# Sus scrofa Cold-inducible RNA-binding protein (CIRBP)

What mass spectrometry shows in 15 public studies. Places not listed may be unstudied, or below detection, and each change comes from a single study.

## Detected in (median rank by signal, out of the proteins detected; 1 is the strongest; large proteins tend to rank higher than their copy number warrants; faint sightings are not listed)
pancreas; rank 1100 of 6900 (1 study)
pituitary gland; rank 1200 of 6400 (1 study)
granulosa cells; rank 1000 of 3700 (2 studies, 980 to 1000)
lung; rank 1100 of 4200 (2 studies, 940 to 1300)
pancreatic ductal organoids; rank 1600 of 8300 (1 study)
right atrium; rank 1500 of 5200 (1 study)
longissimus dorsi muscle; rank 1500 of 5100 (1 study)
left atrium; rank 1600 of 5200 (1 study)
airway leukocytes; rank 1100 of 2400 (1 study)
heart left ventricle; rank 1600 of 3500 (1 study)
right ventricle; rank 2000 of 5000 (1 study)
left ventricle; rank 2000 of 5000 (1 study)
peripheral blood mononuclear cells; rank 1500 of 2800 (1 study)
lung upper lobe; rank 1600 of 2900 (1 study)
lung lower lobe; rank 1800 of 3200 (1 study)
skeletal muscle; rank 1900 of 3000 (1 study)
cerebral cortex; rank 2500 of 4600 (1 study)
anterior pituitary cells; rank 3000 of 6400 (1 study)
caudate nucleus; rank 3400 of 5100 (1 study)

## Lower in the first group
6 months vs 0 months old, large-body Lijiang pigs [longissimus dorsi muscle of large-body Lijiang pigs]: 7.2× (n=3)
6 months vs 0 months old, small-body Lijiang pigs [longissimus dorsi muscle of small-body Lijiang pigs]: 3.1× (n=3)